## Equus caballus CCAR2 (Cell cycle and apoptosis regulator 2)

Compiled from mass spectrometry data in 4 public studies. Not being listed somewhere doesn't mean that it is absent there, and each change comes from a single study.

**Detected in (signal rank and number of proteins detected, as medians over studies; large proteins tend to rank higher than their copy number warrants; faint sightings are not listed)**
* myofibroblasts — #630 of 3200 (1 study)
* endometrium — #760 of 2000 (1 study)
* superficial digital flexor tendon — #1400 of 4600 (1 study)
* left ventricle — #1500 of 4500 (1 study)
* deep digital flexor tendon — #1400 of 3900 (1 study)
* common digital extensor tendon — #1400 of 3800 (1 study)
* right atrium — #1600 of 4800 (1 study)
* left atrium — #1600 of 4500 (1 study)
* right ventricle — #1700 of 4600 (1 study)